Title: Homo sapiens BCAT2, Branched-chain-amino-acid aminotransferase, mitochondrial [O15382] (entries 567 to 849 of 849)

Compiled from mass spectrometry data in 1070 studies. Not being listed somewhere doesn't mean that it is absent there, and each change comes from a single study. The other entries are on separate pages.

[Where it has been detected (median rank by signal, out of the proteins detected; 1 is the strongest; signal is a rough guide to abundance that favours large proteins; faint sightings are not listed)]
ERα-CALUX cells | rank 2600 of 4700 (1 study)
NBL-S cells | rank 2400 of 3900 (1 study)
SKM-1 cells | rank 3000 of 6000 (1 study)
coronary artery smooth muscle cells | rank 2400 of 4000 (1 study)
RS4;11 cells | rank 2900 of 5800 (1 study)
HAP1 cells | rank 3200 of 7000 (12 studies, middle half 2600 to 3700)
ileum | rank 2300 of 3500 (1 study)
liver | rank 2700 of 4800 (12 studies, middle half 2200 to 3200)
mesenchymal stem cells | rank 3200 of 6800 (3 studies, 1700 to 4400)
iPSC-derived cardioids | rank 2700 of 4600 (1 study)
SK-MEL-239 cells | rank 2700 of 4700 (1 study)
OECM-1 cells | rank 3200 of 6700 (1 study)
cerebral cortex | rank 3100 of 6200 (2 studies)
stem cell-derived islets | rank 2700 of 4700 (1 study)
cerebral organoids | rank 3100 of 6100 (5 studies, 490 to 3300)
SCC61 cells | rank 2300 of 3300 (1 study)
EGI-1 cells | rank 3000 of 5800 (1 study)
dermal fibroblasts | rank 3000 of 5800 (6 studies, 2100 to 4000)
MD55A3 cells | rank 3500 of 7700 (1 study)
colon cancer cells | rank 3200 of 6100 (1 study)
SK-HEP-1 cells | rank 2400 of 3600 (1 study)
KM12 cells | rank 3300 of 6700 (1 study)
SK-N-BE(2) cells | rank 3300 of 6600 (2 studies, 2800 to 3700)
1BR3-hTERT cells | rank 3500 of 7400 (1 study)
LGG275 astrocytoma cells | rank 3000 of 5300 (1 study)
HFFF-TERT fibroblasts (Homo sapiens with Human betaherpesvirus 5) | rank 3400 of 7000 (2 studies, 3000 to 3800)
hepatocytes | rank 3000 of 5200 (2 studies, 2500 to 3400)
iPSC-derived cardiac cells | rank 3400 of 6800 (1 study)
liver spheroids | rank 3200 of 5900 (1 study)
frontal cortex | rank 3100 of 5500 (2 studies, 2400 to 3800)
blood neutrophils | rank 3000 of 5000 (1 study)
white matter | rank 3500 of 6900 (1 study)
A1847 cells | rank 2800 of 4400 (1 study)
foreskin fibroblasts | rank 3000 of 5100 (2 studies, 1300 to 4700)
induced pluripotent stem cells | rank 3700 of 7800 (13 studies, middle half 2900 to 4300)
bile duct | rank 2900 of 4600 (1 study)
iPSC-derived retinal pigment epithelium | rank 3700 of 7600 (1 study)
iPSC-derived neuronal cells | rank 3800 of 7600 (1 study)
HPAF-II cells | rank 3000 of 4900 (1 study)
ovarian carcinoma | rank 2900 of 4400 (1 study)
iPSC-derived macrophages | rank 3700 of 7200 (2 studies, 3400 to 4000)
breast | rank 3600 of 6600 (2 studies, 3200 to 4000)
LUHMES cells | rank 3000 of 4700 (2 studies, 2400 to 3700)
embryonic stem cells | rank 3700 of 7200 (5 studies, 2800 to 4900)
neural progenitor cells | rank 3800 of 7500 (2 studies, 3700 to 3900)
medulloblastoma | rank 3900 of 7700 (2 studies, 3500 to 4300)
DU145 cells | rank 3500 of 6000 (1 study)
BJ-5ta cells | rank 3600 of 6400 (1 study)
perirhinal cortex | rank 3200 of 4900 (1 study)
renal proximal tubular epithelial cells | rank 4000 of 7500 (1 study)
prefrontal cortex | rank 4300 of 8500 (1 study)
EBC-1 cells | rank 3900 of 7100 (1 study)
BT40 cells | rank 3200 of 4600 (1 study)
renal proximal tubular epithelial cells (Homo sapiens with BK polyomavirus) | rank 4200 of 7500 (1 study)
medulloblastoma tumor | rank 4400 of 8300 (1 study)
cortical organoids | rank 3800 of 6100 (1 study)
telencephalic organoids | rank 3800 of 5900 (1 study)
HFF-1 cells (Homo sapiens with Human betaherpesvirus 5) | rank 3500 of 5100 (1 study)
iPSC-derived midbrain progenitor cells | rank 4000 of 6700 (1 study)
hippocampus | rank 3600 of 5300 (1 study)
Flp-In 293 cells | rank 4300 of 7700 (1 study)
HFFF-TERT fibroblasts (Homo sapiens with human cytomegalovirus) | rank 3800 of 5800 (1 study)
vertebra bone marrow | rank 3700 of 5400 (1 study)
RC-K8 cells | rank 4500 of 7800 (1 study)
LM2 cells | rank 4400 of 7400 (1 study)
urothelial cells | rank 4500 of 7500 (1 study)
U-87 MG cells | rank 4700 of 7900 (2 studies, 4100 to 5300)
retinal pigment epithelium | rank 4500 of 7100 (1 study)
urothelial cells (Homo sapiens with BK polyomavirus) | rank 4700 of 7500 (1 study)
iPSC-derived neural cells | rank 5700 of 8300 (1 study)

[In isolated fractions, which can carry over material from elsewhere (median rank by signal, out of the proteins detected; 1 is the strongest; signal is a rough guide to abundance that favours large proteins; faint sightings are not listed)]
K562 cells, mitochondria | rank 290 of 3100 (1 study)
MIA PaCa-2 cells, soluble fraction | rank 240 of 2000 (1 study)
SH-SY5Y cells, mitochondria | rank 450 of 3000 (1 study)
HEK293F cells, microsomes | rank 500 of 3500 (1 study)
HEK293 cells, mitochondria | rank 490 of 2900 (7 studies, 260 to 600)
U2OS cells, mitochondria | rank 450 of 2100 (1 study)
HEK293T cells, mitochondria | rank 530 of 2800 (3 studies, 490 to 600)
C-33 A cells, cytoplasm | rank 500 of 2300 (1 study)
U2OS cells, mitochondria-enriched membranes | rank 660 of 3900 (1 study)
RPE1 cells, DNA-protein cross-links | rank 530 of 2200 (1 study)
glioblastoma cells, mitochondria-associated membranes | rank 980 of 7500 (1 study)
K562 cells, mitochondria soluble fraction | rank 530 of 2200 (1 study)
MCF7 cells, membrane and organelle fraction | rank 500 of 1800 (1 study)
umbilical vein endothelial cells, mitochondria | rank 700 of 2900 (1 study)
fibroblasts, mitochondria-enriched membranes | rank 740 of 3100 (1 study)
HCT116 cells, nucleus | rank 920 of 4700 (1 study)
HD-MB03 cells, nucleus | rank 640 of 2200 (1 study)
umbilical vein endothelial cells, mitochondria (Homo sapiens with Acinetobacter baumannii) | rank 730 of 2600 (1 study)
HEK293 cells, soluble fraction | rank 1100 of 4200 (1 study)
HEK293F cells, cytoplasm | rank 1400 of 5700 (1 study)
SW480 cells, culture medium | rank 1300 of 5100 (1 study)
LAPC-4 cells, extracellular vesicles | rank 1600 of 5600 (1 study)
engineered vascular tissue, soluble extract | rank 2000 of 8100 (1 study)
LS1034 cells, culture medium | rank 1600 of 5700 (1 study)
spinal cord, synaptoneurosomes | rank 1600 of 5500 (1 study)
fibroblasts, organelles | rank 1900 of 6700 (1 study)

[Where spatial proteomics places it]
mitochondrion | U2OS cells, Flp-In 293 cells, MRC-5 cells, fibroblasts, liver, HEK293 cells, SGBS adipocytes, THP-1 cells, iNeurons, iPSC-CMs, CFBE41o- cells, A549 cells

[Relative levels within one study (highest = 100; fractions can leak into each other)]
HBMEC/ciB cells plasma membrane 100, HBMEC/ciB cells crude membranes 90, hCMEC/D3 cells plasma membrane 44, hCMEC/D3 cells crude membranes 39
SK-BR-3 cells 100, MCF7 cells 93, LCC2 cells 86, HCC70 cells 79, down to HCC1569 cells 43
HCC1419 cells 100, MCF7 cells 94, HCC1143 cells 75, T47D cells 70, down to MDA-MB-157 cells 45
Kupffer cells 100, hepatic stellate cells 74, liver sinusoidal endothelial cells 62, hepatocytes 10
RKO cells 100, HT-29 cells 52, induced pluripotent stem cells 37
HL-60 cells 100, SET-2 cells 86, Kasumi-1 cells 73, KG-1a cells 70, down to THP-1 cells 16
RPMI-7951 cells 100, A375 cells 53, G-361 cells 49, SH-4 cells 40, down to SK-MEL-3 cells 21
NALL-1 cells 100, ALL-PO cells 86, COG-LL-355h cells 83, KARPAS-45 cells 74, down to HPB-ALL cells 36
TT cells 100, KYSE-270 cells 31, SU.86.86 cells 30, COR-L24 cells 27
foreskin fibroblasts 100
MKN cells 100, NUGC cells 31
HUVEC 100, iPSC-derived endothelial cells 76, induced pluripotent stem cells 24
Jurkat cells 100, CAL-33 cells 69, SK-N-AS cells 59, HEK293T cells 50
HuH-1 cells 100, SNU-387 cells 96, SNU-182 cells 83, HLF cells 70, down to HLE cells 10
MCF7 cells 100, A431 cells 82, Jurkat cells 64, SK-MEL-2 cells 63, down to NCI-H2030 cells 39
MIA PaCa-2 cells 100, AsPC-1 cells 54, PANC-1 cells 40, HPAC cells 36, down to SW1990 cells 29
HuH-1 cells 100, SNU-387 cells 94, SNU-182 cells 83, HLF cells 69, down to PH5CM-LTb1 cells 6
astrocytes 100, GIN31 cells 82, GIN28 cells 79, GIN8 cells 49
astrocytes membranes 100, GIN28 cells membranes 76, GIN31 cells membranes 70, GIN8 cells membranes 38
IGROV1 cells 100, SK-OV-3 cells 91, KURAMOCHI cells 80, OVSAHO cells 79, down to CaOV3 cells 46
fractions of neural stem cells: cytosol 100, whole 93, nucleus 22
MCF10A cells 100, MDA-MB-231 cells 47, BT-549 cells 26
fractions of HEK293T cells: whole 100, REEP5-positive ER membrane vesicles 94, microsomes 44
fractions of MDA-MB-231 cells: motile vesicles 100, blebbisomes 45, large extracellular vesicles 17, small extracellular vesicles 13

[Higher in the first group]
6 Gy irradiation (48 h) vs untreated, in PBRM1 knockout cells [human 1BR3-hTERT immortalized fibroblasts]: 1.6x (n=2)
PeS-9 (4 µM, 4 h) vs DMSO vehicle [human 22Rv1 prostate cancer cells]: 1.6x (n=3)
PeS-9 (4 µM, 48 h) vs DMSO vehicle [human 22Rv1 prostate cancer cells]: 2x (n=3)
22Rv1 prostate cancer cells vs benign RWPE-1 cells, both in MEM [human 22Rv1 prostate cancer cells vs human RWPE-1 benign prostate epithelial cells]: 1.5x (n=3)
PRDX6 knockdown vs control siRNA, both with 4 Gy ionizing radiation [human A549 lung carcinoma cells]: 1.8x (n=3)
adipogenic differentiation (14 days) vs undifferentiated [human bone marrow-derived mesenchymal stromal cells expanded in culture]: 2.2x (n=5)
triple-negative breast tumor vs matched adjacent non-tumor tissue [surgically resected breast tissue from patients with triple-negative breast cancer]: 1.9x (n=9)
doxycycline-induced EWSR1-ERG knockdown vs untreated [human CHLA-25 Ewing sarcoma cells with doxycycline-inducible EWSR1-ERG shRNA]: 1.6x (n=3)
cortical organoids (BrainPhys medium) vs undifferentiated iPSCs [10-week cortical organoids differentiated from human induced pluripotent stem cells vs human induced pluripotent stem cells (UCLiOO017-A-1 line)]: 1.7x (n=3)
rosiglitazone vs solvent control [adipocytes differentiated in culture from stromal vascular fraction cells of human subcutaneous adipose tissue]: 2.9x (n=7)
doxycycline-induced EWSR1-FLI1 knockdown vs untreated [human EW-1 Ewing sarcoma cells with doxycycline-inducible EWSR1-FLI1 shRNA]: 1.9x (n=3)
STIL vs FOXJ1-negative epithelium [laser-microdissected epithelial cells from human fallopian tube lesions and high-grade serous carcinoma]: 1.5x (n=8)
YRDC knockdown vs control knockdown, both in high threonine medium [human GSC456 glioblastoma stem cells]: 1.7x (n=4)
miR-195-5p mimic vs negative control mimic [human HCT116 colorectal cancer cells]: 1.6x (n=3)
miR-497-5p mimic vs negative control mimic [human HCT116 colorectal cancer cells]: 1.6x (n=3)
serum-free substitute vs fetal bovine serum at seeding, 1 week culture [3D spheroids of primary human hepatocytes]: 1.6x (n=4)
serum-free substitute vs fetal bovine serum at seeding, 2 weeks culture [3D spheroids of primary human hepatocytes]: 1.7x (n=4)
narciclasine (24 h) vs DMSO [human HMC3 microglial cells]: 1.5x (n=3)
Torin2 (24 h) vs DMSO [human HMC3 microglial cells]: 1.5x (n=3)
replicative senescent vs proliferative, both ATP-supplemented [NP-40-insoluble fraction of human IMR90 lung fibroblasts]: 2.2x (n=4)
replicative senescent vs proliferative [total lysate of human IMR90 lung fibroblasts]: 1.5x (n=4)
serum starvation (0.01% FBS, 1 day) vs complete medium [proliferative early-passage human IMR90 lung fibroblasts]: 1.6x (n=3)
replicative senescence vs proliferative cells [human IMR90 lung fibroblasts]: 1.6x (n=4)
replicative senescence vs proliferative [human IMR90 lung fibroblasts]: 1.5x (n=4)
induced hepatocytes vs iPSCs, both control [induced hepatocytes differentiated from human iPSCs in culture vs human induced pluripotent stem cells]: 4.9x (n=5)
day 2 vs day 0 of neuronal differentiation [H9 human embryonic stem cells differentiating into induced neurons by NGN2 induction]: 1.4x (n=2)
day 4 vs day 0 of neuronal differentiation [H9 human embryonic stem cells differentiating into induced neurons by NGN2 induction]: 1.9x (n=2)
day 6 vs day 0 of neuronal differentiation [H9 human embryonic stem cells differentiating into induced neurons by NGN2 induction]: 1.9x (n=2)
day 8 vs day 0 of neuronal differentiation [H9 human embryonic stem cells differentiating into induced neurons by NGN2 induction]: 2.1x (n=2); this study has 3 more such comparisons
day 40 neurons vs undifferentiated iPSCs [human iPSC-derived NGN2-induced glial-free excitatory neurons (igNeurons) differentiated from iPSCs]: 3.7x (n=3)
day 7 of neuronal induction vs undifferentiated iPSCs [human iPSC-derived cells carrying doxycycline-inducible NGN2, cultured feeder-free]: 2.5x (n=3)
day 14 of neuronal induction vs undifferentiated iPSCs [human iPSC-derived cells carrying doxycycline-inducible NGN2, cultured feeder-free]: 2.4x (n=3)
day 60 vs day 5 of maturation, wild type [human iPSC-derived cardiomyocytes]: 8.2x (n=3)
day 60 vs day 5 of maturation, cTnC D65A mutant [human iPSC-derived cardiomyocytes]: 6.4x (n=3)
iPSC-derived endothelial cells (day 21) vs undifferentiated iPSCs [human iPSC-derived endothelial cells vs human induced pluripotent stem cells]: 3.2x (n=3)
day 17 of differentiation vs day 0 [human induced pluripotent stem cells differentiated into keratinocytes in culture]: 3.8x (n=5)
day 7 of neuronal differentiation vs undifferentiated iPSCs [human KOLF2.1J iPSCs differentiated into neurons in culture]: 1.8x (n=5)
day 10 of neuronal differentiation vs undifferentiated iPSCs [human KOLF2.1J iPSCs differentiated into neurons in culture]: 1.8x (n=5)
day 14 of neuronal differentiation vs undifferentiated iPSCs [human KOLF2.1J iPSCs differentiated into neurons in culture]: 1.7x (n=5)
day 21 of neuronal differentiation vs undifferentiated iPSCs [human KOLF2.1J iPSCs differentiated into neurons in culture]: 1.7x (n=5)
day 28 of neuronal differentiation vs undifferentiated iPSCs [human KOLF2.1J iPSCs differentiated into neurons in culture]: 1.6x (n=5)
day 5 vs day 3 of doxycycline-induced NGN3 differentiation [human NGN3-inducible iPSC-derived neurons (NGN3m line) differentiated in culture]: 1.6x (n=3)
day 7 of differentiation vs day 0 iPSCs [human Ff-I01 iPSCs differentiated into hepatocyte-like cells in 2D culture]: 1.5x (n=3)
day 9 of differentiation vs day 0 iPSCs [human Ff-I01 iPSCs differentiated into hepatocyte-like cells in 2D culture]: 2x (n=3)
day 11 of differentiation vs day 0 iPSCs [human Ff-I01 iPSCs differentiated into hepatocyte-like cells in 2D culture]: 2.5x (n=3)
day 13 of differentiation vs day 0 iPSCs [human Ff-I01 iPSCs differentiated into hepatocyte-like cells in 2D culture]: 3.3x (n=3); this study has 2 more such comparisons
PMA vs untreated, in SNORD127-inactivated cells [human K562 cells with SNORD127 gene inactivated]: 1.8x (n=3)
PMA vs untreated, in SNORD98-inactivated cells [human K562 cells with SNORD98 gene inactivated]: 1.5x (n=4)
PMA vs untreated, in SNORD91A-inactivated cells [human K562 cells with SNORD91A gene inactivated]: 1.7x (n=4)
chromophobe renal cell carcinoma tumour vs adjacent healthy kidney tissue [adjacent non-tumour kidney tissue from patients with chromophobe renal cell carcinoma]: 2.8x (n=10)
differentiation day 1 (24 h) vs proliferating myoblasts (day -1) [immortalized human KM155C25 skeletal muscle satellite cells]: 1.3x (n=3)
differentiation day 2 (48 h) vs proliferating myoblasts (day -1) [immortalized human KM155C25 skeletal muscle satellite cells]: 1.3x (n=3)
differentiation day 3 (72 h) vs proliferating myoblasts (day -1) [immortalized human KM155C25 skeletal muscle satellite cells]: 1.5x (n=3)
differentiation day 4 (96 h) vs proliferating myoblasts (day -1) [immortalized human KM155C25 skeletal muscle satellite cells]: 1.6x (n=3)
hepatocellular carcinoma tumor vs adjacent non-tumor tissue [liver tissue from patients with hepatocellular carcinoma]: 4.2x (n=124)
LNCaP prostate cancer cells vs benign RWPE-1 cells, both in MEM [human LNCaP prostate cancer cells vs human RWPE-1 benign prostate epithelial cells]: 1.5x (n=3)
day 15 of differentiation vs day 0, wild type [human LUHMES cells differentiated towards neurons in culture]: 2.5x (n=3)
palbociclib (7 days) vs DMSO, in serum-containing medium [human MDA-MB-231 breast cancer cells]: 2x (n=2)
palbociclib (7 days) vs DMSO, serum-free medium for the last 24 h [human MDA-MB-231 breast cancer cells]: 2x (n=3)
palbociclib (7 days) vs DMSO [serum-free culture medium of human MDA-MB-231 breast cancer cells]: 1.7x (n=3)
E14 (1 µM, 18 h) vs DMSO [human MM.1S multiple myeloma cells]: 2.4x (n=4)
day 10 vs day 1 of differentiation, with IGF1 [primary human myotubes differentiated in culture from skeletal muscle myoblasts in serum-free medium]: 1.6x (n=4)
RMC-7977 (24 h) vs DMSO [human PANC-1 pancreatic cancer cells]: 1.9x (n=3)
RMC-7977 (168 h) vs DMSO [human PANC-1 pancreatic cancer cells]: 3.4x (n=3)
day 59 duct-like organoids vs day 13 pancreatic progenitors [pancreatic cells differentiated in vitro from human embryonic stem cell line HUES8]: 1.3x (n=3)
500 nM brequinar (7 days) vs DMSO [human PaTu-8902 pancreatic cancer cells]: 1.6x (n=3)
5 uM brequinar (7 days) vs DMSO [human PaTu-8902 pancreatic cancer cells]: 1.7x (n=3)
5 uM brequinar (24 h) vs DMSO [human PaTu-8988T pancreatic cancer cells]: 1.4x (n=3)
doxycycline-induced EWSR1-FLI1 knockdown vs untreated [human RH-1 Ewing sarcoma cells with doxycycline-inducible EWSR1-FLI1 shRNA]: 2x (n=3)
heterozygous USP7 knockout vs wild type, undifferentiated [human SH-SY5Y neuroblastoma cells]: 1.6x (n=3)
FT671 vs DMSO, undifferentiated [human SH-SY5Y neuroblastoma cells]: 2.9x (n=3)
retinoic acid in 10% FBS for 6 days vs undifferentiated [human SH-SY5Y neuroblastoma cells]: 2x (n=3)
differentiation for 10 days vs undifferentiated, wild type [human SH-SY5Y neuroblastoma cells]: 2.6x (n=3)
long-term endurance training vs untrained, in women [vastus lateralis skeletal muscle of adult women]: 1.3x (n=8)
hypoxia vs normoxia, both at pH 6.4 [human SW1222 colorectal cancer cells]: 1.7x (n=3)
miR-497-5p mimic vs negative control mimic [human SW480 colorectal cancer cells]: 1.6x (n=3)
oxaliplatin vs untreated, both with OGT knockdown [human SW620 colorectal cancer cells]: 8.8x (n=3)
Semliki Forest virus infection vs mock [human THP-1 cells]: 2.1x (n=4)
MVA infection (12 h) vs mock-infected (12 h) [PMA-differentiated human THP-1 macrophages]: 1.8x (n=2)
MVA infection with cytosine arabinoside (12 h) vs mock-infected (12 h) [PMA-differentiated human THP-1 macrophages]: 1.7x (n=2)
PMA-differentiated M0 macrophages vs undifferentiated THP-1 monocytes [PMA-differentiated human THP-1 macrophages vs human THP-1 cells]: 2x (n=3)
2% DMSO vs N2B27 medium without DMSO [human naive pluripotent stem cells differentiated in 2D culture toward trophectoderm]: 6.2x
temozolomide for 6 days vs untreated [human U251 glioblastoma cells under continuous temozolomide treatment]: 1.7x (n=5)
temozolomide for 10 days vs untreated [human U251 glioblastoma cells under continuous temozolomide treatment]: 1.8x (n=5)
TBXT-inhibiting DARPin D4 vs control DARPin E3_5, both with non-targeting sgRNA [human UM-Chor1 chordoma cells expressing Cas9]: 1.8x (n=3)
TBXT-inhibiting DARPin D4 vs control DARPin E3_5, both with IGFBP3 knockout [human UM-Chor1 chordoma cells expressing Cas9]: 1.6x (n=3)

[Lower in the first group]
Crohn's disease affected area vs control [ascending colon biopsies from pediatric patients]: 1.8x (n=32)
SARS-CoV-2 infection vs mock [primary human brain astrocytes cultured from healthy cortical tissue]: 1.4x (n=3)
HIV-1 and SARS-CoV-2 co-infection vs mock [primary human brain astrocytes cultured from healthy cortical tissue]: 1.6x (n=3)
EBV infection (2 days) vs uninfected [primary B cells isolated from human peripheral blood and cultured]: 1.4x (n=3)
EBV infection (4 days) vs uninfected [primary B cells isolated from human peripheral blood and cultured]: 1.3x (n=3)
EBV infection (28 days) vs uninfected [primary B cells isolated from human peripheral blood and cultured]: 1.4x (n=3)
BT-549 triple-negative breast cancer cells vs non-tumorigenic MCF-10A cells [human BT-549 breast cancer cells vs human MCF-10A breast epithelial cells]: 3.6x (n=9)
hESC-macrophage engraftment vs no macrophages, day 3 [engineered cardiac microtissues from human embryonic stem cell-derived cardiomyocytes and fibroblasts]: 1.6x (n=7)
hESC-macrophage engraftment vs no macrophages, day 14 [engineered cardiac microtissues from human embryonic stem cell-derived cardiomyocytes and fibroblasts]: 1.6x (n=9)
day 25 vs day 0 of differentiation [human cerebral organoids derived from stem cells]: 1.6x (n=4)
day 43 vs day 0 of differentiation [human cerebral organoids derived from stem cells]: 1.7x (n=4)
day 70 vs day 0 of differentiation [human cerebral organoids derived from stem cells]: 1.9x (n=4)
day 120 vs day 0 of differentiation [human cerebral organoids derived from stem cells]: 2x (n=4)
48 h after BCR stimulation vs before stimulation [primary chronic lymphocytic leukemia B cells from peripheral blood of patients, cultured ex vivo]: 1.6x (n=6)
96 h after BCR stimulation vs before stimulation [primary chronic lymphocytic leukemia B cells from peripheral blood of patients, cultured ex vivo]: 1.8x (n=6)
primary colorectal cancer tumour vs normal colon tissue [formalin-fixed paraffin-embedded tissue from colorectal cancer patients]: 1.7x (n=16)
colorectal cancer tumor vs adjacent normal tissue [colon tissue from colorectal cancer patients]: 1.5x (n=45)
interferon gamma (600 ng/ml, 48 h) vs DMSO vehicle control [colorectal cancer patient-derived organoid cells expanded in culture]: 1.4x (n=3)
colorectal cancer vs adenoma [colorectal carcinoma tissue vs colorectal adenoma tissue]: 1.8x (n=30)
14 days of differentiation (PBS) vs undifferentiated [human neural stem cells differentiated in culture for 14 days vs human neural stem cells in culture]: 1.6x (n=3)
neoplastic parenchyma vs histologically healthy acinar parenchyma [microdissected parenchymal regions of pancreas from pancreatic ductal adenocarcinoma patients]: 1.6x (n=9)
HNF4A DNA-binding domain deletion vs wild type, at day 16 [immature hepatocytes (day 16 of differentiation) derived from human embryonic stem cells]: 1.6x (n=4)
elesclomol with CuCl2 vs vehicle (DMSO) [human HT-1080 fibrosarcoma cells]: 1.3x (n=3)
25 µM mitragynine (24 h) vs DMSO vehicle [human HT-29 colorectal adenocarcinoma cells]: 1.5x (n=5)
50 µM mitragynine (24 h) vs DMSO vehicle [human HT-29 colorectal adenocarcinoma cells]: 1.8x (n=5)
iPSC 201B7 vs parental dermal fibroblasts [human induced pluripotent stem cells 201B7 vs human dermal fibroblasts HDF1388 in culture]: 2.2x (n=3)
lesional psoriasis skin vs healthy control skin [laser-microdissected inner epidermis (excluding stratum corneum) of human skin biopsies]: 1.6x (n=8)
Crohn's disease vs healthy control [intestinal biopsies (ileum or colon) from newly diagnosed, treatment-naive patients and healthy controls]: 1.9x (n=67)
basal-out suspension culture vs Matrigel culture, both in differentiation medium for 6 days [human jejunal enteroids derived from adult stem cells]: 2.7x (n=4)
CTL019 CAR-T cells (3 days) vs no CAR-T cells, non-targeting control [human JeKo-1 mantle cell lymphoma cells with CRISPR activation]: 1.7x (n=3)
MYLIP knockdown vs non-targeting control [lysosomes isolated by Lyso-IP from human K562 CRISPRi cells (total lysosomal extract)]: 1.4x (n=3)
lung tumor vs normal tumor-adjacent tissue [lung tissue of non-small cell lung cancer patients]: 1.6x (n=25)
FGF2 (24 h) vs control [human MCF-7 breast cancer cells]: 2.1x (n=3)
FGF4 (24 h) vs control [human MCF-7 breast cancer cells]: 1.6x (n=3)
TR-57 (150 nM, 48 h) vs DMSO vehicle [human MDA-MB-231 triple-negative breast cancer cells]: 3.7x (n=11)
MDA-MB-231 triple-negative breast cancer cells vs non-tumorigenic MCF-10A cells [human MDA-MB-231 breast cancer cells vs human MCF-10A breast epithelial cells]: 2x (n=9)
formalin-fixed paraffin-embedded vs fresh frozen preservation [WHO grade I meningioma tumour tissue from patients]: 1.6x (n=8)
CAF-induced MDSC vs immature dendritic cells [monocyte-derived myeloid cells from healthy human blood donors]: 1.8x (n=3)
IGF1 supplementation vs none, day 5 of differentiation [primary human myotubes differentiated in culture from skeletal muscle myoblasts in serum-free medium]: 1.5x (n=4)
acinar cell carcinoma vs normal [formalin-fixed paraffin-embedded pancreas tissue from people]: 2.2x (n=9)
pancreatoblastoma vs normal [formalin-fixed paraffin-embedded pancreas tissue from people]: 2.7x (n=9)
pancreatic ductal adenocarcinoma vs normal [formalin-fixed paraffin-embedded pancreas tissue from people]: 6x (n=9)
PC3 prostate cancer cells vs benign RWPE-1 cells, both in MEM [human PC3 prostate cancer cells vs human RWPE-1 benign prostate epithelial cells]: 1.8x (n=3)
JNJ-64619178 plus indisulam (96 h) vs DMSO [human PSN1 pancreatic cancer cells]: 1.5x (n=8)
day 18 vs day 0 of neuronal induction, 3D culture [human ReNcell neural stem cells differentiated into neurons]: 1.3x (n=2)
7 days after wounding vs 1 day after wounding [full-thickness skin biopsies from leg wounds of healthy older adults]: 1.4x (n=14)
SW620 vs SW480 cells [human SW620 colorectal adenocarcinoma cells vs human SW480 colorectal adenocarcinoma cells]: 1.4x (n=3)
H-RAS G12V transformation vs hTERT/SV40 immortalized cells [human TIG-3 diploid fibroblast lines]: 1.5x (n=3)
H2O2 (20 min) vs untreated [chromatin fraction of human U2OS cells]: 2x (n=4)

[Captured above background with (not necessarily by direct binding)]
COA7-Flag pull-down vs wild-type control, Triton X-100 [anti-FLAG pull-downs from human cultured cells]: quantified only in COA7-Flag TX (n=3)

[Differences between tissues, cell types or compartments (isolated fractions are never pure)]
embryonal carcinoma cells vs foreskin fibroblasts [Homo sapiens]: quantified only in Fibroblasts (n=3)
late vs early endosomes, infected without amphotericin B [Homo sapiens A549 cells]: 1.6x higher (n=3)
blood outgrowth endothelial cells vs umbilical vein endothelial cells, both untreated [Homo sapiens]: 1.9x higher (n=3)
membrane/organelle fraction vs cytosol, resting cells [Homo sapiens CD4+ T cells]: 3.5x higher (n=3)
isolated cerebral vessels vs bulk cortical tissue [cortical brain tissue of healthy adult humans]: 8.8x higher (n=4)
cultured fibroblasts vs cultured keratinocytes [Homo sapiens]: 2.2x lower (n=5)
supermeres vs extracellular vesicle pellet, 2D culture [conditioned medium of human DiFi colorectal cancer cells]: quantified only in Supermere 2D (n=3)
foreskin fibroblasts vs HS980 embryonic stem cells [Homo sapiens]: 1.5x higher (n=3)
HBMEC/ciB vs hCMEC/D3 plasma membrane [Homo sapiens plasma membrane]: 1.8x higher (n=3)
immortalized HCMEC/D3 cells vs primary HBMVEC [Homo sapiens]: 3x lower (n=3)
HCT116 vs HCT15 cells, both with BSA vehicle [Homo sapiens]: 2.2x lower (n=6)
nuclear fraction vs cytoplasmic fraction [Homo sapiens HEK293F cells]: quantified only in cytoplasm input (n=4)
microsomes vs cell lysate [human HEK293T cells expressing cleavable epitope-tagged REEP5]: 2.4x lower (n=3)
hepatic stellate cells vs hepatocytes [Homo sapiens]: 4.9x higher (n=3)
HepG2 cells vs PH5CH hepatocytes [Homo sapiens]: quantified only in PH5CH (n=3)
HUVECs vs iPSCs [Homo sapiens]: 4.1x higher (n=3)
hiPS cells vs HEK293 cells, both carrying inducible KRAB-dCas9 [Homo sapiens]: 3.5x lower (n=3)
KURAMOCHI vs CAOV3 cells [Homo sapiens]: 1.7x higher (n=6)
liver sinusoidal endothelial cells vs hepatocytes [Homo sapiens]: 3.6x higher (n=3)
MCF-7 vs HEK293 cells [Homo sapiens]: 2.8x higher (n=3)
MoVes vs small EVs [extracellular vesicles from human MDA-MB-231 breast cancer cells]: 7.7x higher (n=3)
nucleus vs whole cell input [human neural stem cells]: 4.1x lower (n=4)
nucleus vs cytosol [human neural stem cells]: 4.5x lower (n=4)
islets vs exocrine tissue, non-pregnant [Homo sapiens]: 1.6x lower (n=6)
PC3 vs 22RV1 cells, both vehicle controls in full medium [Homo sapiens]: 2.5x lower (n=2)
RKO cells vs iPSCs [Homo sapiens]: 2.7x higher (n=3)